== Curcumin ==

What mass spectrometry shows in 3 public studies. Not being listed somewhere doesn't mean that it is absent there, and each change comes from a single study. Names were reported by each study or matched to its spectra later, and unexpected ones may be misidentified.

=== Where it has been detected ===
  feces (Homo sapiens): 1 study
  feces (microbial community with Homo sapiens): 1 study
  ramen seasoning (food metagenome): 1 study